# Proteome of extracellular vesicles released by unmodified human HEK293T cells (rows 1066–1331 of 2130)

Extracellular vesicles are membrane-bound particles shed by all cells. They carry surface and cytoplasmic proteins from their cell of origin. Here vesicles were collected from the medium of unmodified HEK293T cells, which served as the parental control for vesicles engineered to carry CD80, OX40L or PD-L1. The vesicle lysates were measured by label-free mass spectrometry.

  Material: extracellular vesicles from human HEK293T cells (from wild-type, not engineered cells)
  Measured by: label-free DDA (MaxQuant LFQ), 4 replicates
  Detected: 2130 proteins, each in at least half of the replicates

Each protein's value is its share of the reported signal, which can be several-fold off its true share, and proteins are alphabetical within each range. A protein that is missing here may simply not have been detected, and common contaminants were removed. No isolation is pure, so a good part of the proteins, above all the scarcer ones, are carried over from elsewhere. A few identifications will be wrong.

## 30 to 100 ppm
  ABCF2
  ACO1 | usual location: cytoplasm and cytosol
  ADAM17 | usual location: cell membrane
  ADSL
  AIDA
  ALDH1A2 | usual location: cytoplasm
  ALDH7A1 | usual location: cytoplasm and cytosol
  AP1G1 | usual location: Golgi and cytoplasmic vesicle
  AP2A1 | usual location: cell membrane and membrane
  APLP2 | usual location: cell membrane and nucleus
  APP | usual location: cell membrane and membrane
  ARF5 | usual location: Golgi and cytoplasm
  ARPC1A | usual location: cytoplasm and cytoskeleton
  ARPC2 | usual location: cytoplasm and cytoskeleton
  ARPC4 | usual location: cytoplasm and cytoskeleton
  ASS1 | usual location: cytoplasm and cytosol
  ATL2 | usual location: endoplasmic reticulum
  ATP2C1 | usual location: Golgi
  ATP6V1H | usual location: cytoplasmic vesicle and clathrin-coated vesicle membrane
  ATP7A | usual location: Golgi and cell membrane
  ATP7B | usual location: Golgi and late endosome
  ATXN10 | usual location: cytoplasm and perinuclear region
  ATXN2L | usual location: membrane and cytoplasm
  BAG2
  BCCIP | usual location: nucleus and cytoplasm
  BOLA2 | usual location: cytoplasm and nucleus
  C11orf98
  C1R | usual location: secreted and cell surface
  C3 | usual location: secreted and cell surface
  CAB39 | usual location: cytoplasm
  CAMK2G | usual location: sarcoplasmic reticulum membrane
  CANX | usual location: endoplasmic reticulum and mitochondrion
  CC2D1A | usual location: cytoplasm and nucleus
  CCDC50 | usual location: cytoplasm
  CCNB1 | usual location: cytoplasm and nucleus
  CD109 | usual location: cell membrane
  CD320 | usual location: cell membrane
  CD46 | usual location: cytoplasmic vesicle and secretory vesicle
  CDC37 | usual location: cytoplasm
  CDC42SE1 | usual location: cytoplasm and cytoskeleton
  CDK5 | usual location: cytoplasm and nucleus
  CHID1 | usual location: secreted and lysosome
  CHMP6 | usual location: endomembrane system and endosome membrane
  CIT | usual location: cytoplasm
  CLCN3 | usual location: early endosome membrane and late endosome membrane
  CLUH
  CNNM3 | usual location: cell membrane
  CNTN1 | usual location: cell membrane
  COL14A1 | usual location: secreted and extracellular space
  COL6A2 | usual location: secreted and extracellular space
  COLGALT1 | usual location: endoplasmic reticulum
  COPS3 | usual location: cytoplasm and nucleus
  CORO1C | usual location: cell membrane and cell projection
  CORO7 | usual location: Golgi and cytoplasmic vesicle
  CPSF1 | usual location: nucleus and nucleoplasm
  CSK | usual location: cytoplasm and cell membrane
  CSNK1E | usual location: cytoplasm and nucleus
  CSNK2B | usual location: nucleus
  CTH | usual location: cytoplasm
  CTSV | usual location: lysosome
  CUL1
  CUL3 | usual location: nucleus and Golgi
  CYFIP2 | usual location: cytoplasm and nucleus
  DDAH2 | usual location: cytoplasm and mitochondrion
  DDX19A/DDX19B | usual location: cytoplasm and nucleus
  DDX6 | usual location: cytoplasm and p-body
  DHX16 | usual location: nucleus and nucleoplasm
  DNAJB1 | usual location: cytoplasm and nucleus
  DPYSL5 | usual location: cytoplasm
  DYNC2H1 | usual location: cytoplasm and cytoskeleton
  EBNA1BP2 | usual location: nucleus and nucleolus
  ECE1 | usual location: cell membrane
  ECPAS | usual location: endoplasmic reticulum and endosome
  EFNB2 | usual location: cell membrane and cell junction
  EFR3A | usual location: cell membrane and cytoplasm
  EGFL7 | usual location: secreted and extracellular space
  EIF3M | usual location: cytoplasm
  EIF4G1 | usual location: cytoplasm and nucleus
  EIF4H | usual location: cytoplasm and perinuclear region
  EIF6 | usual location: cytoplasm and nucleus
  EPB41L5 | usual location: cytoplasm and cell junction
  EPHA4 | usual location: cell membrane and cell projection
  EPHB2 | usual location: cell membrane and cell projection
  EXT1 | usual location: Golgi and endoplasmic reticulum
  FAM171A1 | usual location: cell membrane
  FDPS | usual location: cytoplasm
  FGFRL1 | usual location: membrane
  FSCN1 | usual location: cytoplasm and cytosol
  GABARAPL2 | usual location: cytoplasmic vesicle and autophagosome
  GALK1
  GALNT1 | usual location: Golgi and secreted
  GALNT2 | usual location: Golgi and secreted
  GATAD2B | usual location: nucleus and chromosome
  GBA1 | usual location: lysosome
  GIPC1 | usual location: cytoplasm and membrane
  GLB1 | usual location: lysosome and cytoplasm
  GMPPA | usual location: cytoplasm
  GMPPB | usual location: cytoplasm
  GNB4
  GNG7 | usual location: cell membrane
  GNPDA1 | usual location: cytoplasm
  GOLM1 | usual location: Golgi
  GOSR1 | usual location: Golgi
  GPHN | usual location: postsynaptic cell membrane and cell membrane
  GPRC5C | usual location: cell membrane and cytoplasmic vesicle membrane
  GPRIN1 | usual location: cell membrane and cell projection
  GPX3 | usual location: secreted
  GSK3A
  GSPT1
  GTPBP4 | usual location: nucleus and nucleolus
  H1-10 | usual location: nucleus and chromosome
  HABP2 | usual location: secreted
  HERC2 | usual location: cytoplasm and cytoskeleton
  HINT1 | usual location: cytoplasm and nucleus
  HLA-C | usual location: cell membrane and endoplasmic reticulum
  HNRNPUL2 | usual location: nucleus
  HP1BP3 | usual location: nucleus and chromosome
  ILK | usual location: cell junction and focal adhesion
  INPP5A | usual location: cell membrane and cell projection
  IPO8 | usual location: cytoplasm and nucleus
  IPO9 | usual location: cytoplasm and nucleus
  KLC1 | usual location: cell projection and growth cone
  KRAS | usual location: cell membrane and endomembrane system
  LDLR | usual location: cell membrane and membrane
  LTBP4 | usual location: secreted and extracellular space
  LUC7L
  MAN1A1 | usual location: Golgi
  MARK2 | usual location: cell membrane and cytoplasm
  MAT2A
  MEGF8 | usual location: membrane
  MICA | usual location: cell membrane and cytoplasm
  MMS19 | usual location: nucleus and cytoplasm
  MOV10 | usual location: cytoplasm and p-body
  MSH6 | usual location: nucleus and chromosome
  MTPN | usual location: cytoplasm and nucleus
  MYH14
  NAGLU | usual location: lysosome
  NCAPD3 | usual location: nucleus
  NCBP1 | usual location: nucleus and cytoplasm
  NECTIN3 | usual location: cell membrane and postsynaptic cell membrane
  NIBAN2 | usual location: cytoplasm and cytosol
  NOTCH1 | usual location: cell membrane and late endosome membrane
  NPTN | usual location: cell membrane and postsynaptic density
  NRDC | usual location: mitochondrion and cell projection
  NRN1 | usual location: cell membrane and synapse
  NUCB1 | usual location: Golgi and cytoplasm
  NUDC | usual location: cytoplasm and cytoskeleton
  NUP205 | usual location: nucleus and nuclear pore complex
  NUTF2 | usual location: cytoplasm and cytosol
  OAT | usual location: mitochondrion
  OLA1 | usual location: cytoplasm and nucleus
  OTUB1 | usual location: cytoplasm
  P4HA1 | usual location: endoplasmic reticulum
  PAF1 | usual location: nucleus
  PAFAH1B1 | usual location: cytoplasm and cytoskeleton
  PAG1 | usual location: cell membrane
  PCK2 | usual location: mitochondrion
  PCSK5 | usual location: secreted and endomembrane system
  PCSK6 | usual location: secreted and endoplasmic reticulum
  PCYOX1 | usual location: lysosome
  PDCD5
  PFN2 | usual location: cytoplasm and cytoskeleton
  PHACTR4 | usual location: cytoplasm and cell projection
  PHKA1 | usual location: cell membrane
  PIN1 | usual location: nucleus and cytoplasm
  PIP4P1 | usual location: late endosome membrane and lysosome
  PITPNB | usual location: Golgi and endoplasmic reticulum
  PLD3 | usual location: endoplasmic reticulum and lysosome
  PM20D2
  PMPCA | usual location: mitochondrion
  POLR1A | usual location: nucleus and nucleolus
  POLR3A | usual location: nucleus and cytoplasm
  PPP4C | usual location: cytoplasm and nucleus
  PPP6C | usual location: mitochondrion and cytoplasm
  PRKAR1A | usual location: cell membrane
  PROCR | usual location: membrane
  PSMD4
  PTP4A2 | usual location: cell membrane and early endosome
  PYCR3 | usual location: cytoplasm
  RAB22A | usual location: endosome membrane and cell membrane
  RAP2A | usual location: midbody and cell projection
  RFC3 | usual location: nucleus
  ROCK1 | usual location: cytoplasm and cytoskeleton
  ROR2 | usual location: cell membrane
  RPA3 | usual location: nucleus
  RPL36AL | usual location: cytoplasm
  RPS27L
  RRAS | usual location: cell membrane
  RRS1 | usual location: nucleus and nucleolus
  RTN4RL2 | usual location: cell membrane and membrane raft
  SAMHD1 | usual location: nucleus and chromosome
  SDHA | usual location: mitochondrion
  SEC23A | usual location: cytoplasmic vesicle and copii-coated vesicle membrane
  SENP3 | usual location: nucleus and nucleolus
  SERINC5 | usual location: cell membrane and cytoplasm
  SFPQ | usual location: nucleus and cytoplasm
  SFT2D2 | usual location: membrane
  SHCBP1 | usual location: midbody and cytoplasm
  SHMT1 | usual location: cytoplasm
  SLC19A2 | usual location: cell membrane
  SLC26A6 | usual location: cell membrane and apical cell membrane
  SLC30A1 | usual location: cell membrane and basolateral cell membrane
  SLC44A2 | usual location: cell membrane and mitochondrion
  SLC4A7 | usual location: basolateral cell membrane and apical cell membrane
  SLC5A3 | usual location: apical cell membrane and basolateral cell membrane
  SLC5A6 | usual location: cell membrane and apical cell membrane
  SLC6A15 | usual location: membrane
  SLC6A8 | usual location: cell membrane and apical cell membrane
  SLC7A11 | usual location: cell membrane and cell projection
  SLC7A2 | usual location: cell membrane
  SMARCC1 | usual location: nucleus and cytoplasm
  SNX2 | usual location: early endosome membrane and cell projection
  SNX27 | usual location: early endosome membrane and cytoplasm
  SNX6 | usual location: early endosome and early endosome membrane
  SPOCK3 | usual location: secreted and extracellular space
  SPON1 | usual location: secreted and extracellular space
  SRSF11 | usual location: nucleus
  SSRP1 | usual location: nucleus and nucleolus
  STEAP3 | usual location: endosome membrane
  STRN3 | usual location: cytoplasm and membrane
  STX3 | usual location: apical cell membrane and nucleus
  STX6 | usual location: Golgi and recycling endosome membrane
  STXBP2
  SUMO2 | usual location: nucleus and pml body
  SVIP | usual location: membrane and smooth endoplasmic reticulum membrane
  SYNCRIP | usual location: cytoplasm and microsome
  SYNGR2 | usual location: cytoplasmic vesicle membrane and cytoplasmic vesicle
  TALDO1 | usual location: nucleus and cytoplasm
  TAX1BP1 | usual location: cytoplasm and mitochondrion
  TBCB | usual location: cytoplasm and cytoskeleton
  TFG | usual location: endoplasmic reticulum
  TGOLN2 | usual location: cell membrane and Golgi
  THRAP3 | usual location: nucleus and nucleoplasm
  TICAM2/TMED7 | usual location: cytoplasm and Golgi
  TMA7
  TMED2 | usual location: cytoplasmic vesicle membrane and cytoplasmic vesicle
  TMEM192 | usual location: lysosome and late endosome
  TMEM59 | usual location: late endosome membrane and lysosome
  TMEM9 | usual location: lysosome and late endosome membrane
  TNFRSF10B | usual location: membrane
  TOR1B | usual location: endoplasmic reticulum and nucleus
  TP53RK | usual location: cytoplasm and nucleus
  TSPAN18 | usual location: membrane
  TSPAN33 | usual location: cell membrane and cell junction
  TTC7B | usual location: cytoplasm and cytosol
  TTYH2 | usual location: cell membrane
  TUBGCP3 | usual location: cytoplasm and cytoskeleton
  U2AF2 | usual location: nucleus
  UBA5 | usual location: cytoplasm and nucleus
  UBA6
  UBE2N/UBE2NL | usual location: nucleus and cytoplasm
  ULBP3 | usual location: cell membrane
  UMAD1
  UMPS
  VPS25 | usual location: cytoplasm and endosome membrane
  VPS36 | usual location: cytoplasm and endosome
  VPS37D | usual location: late endosome membrane
  VTI1B | usual location: early endosome membrane and late endosome membrane
  WDR33 | usual location: nucleus
  XPO7 | usual location: cytoplasm and nucleus
  XRN2 | usual location: nucleus and nucleolus
  YKT6 | usual location: cytoplasm and cytosol
  ZC3HAV1L
  ZNRD2 | usual location: cytoplasm
  ZW10 | usual location: cytoplasm and endoplasmic reticulum
  ZZEF1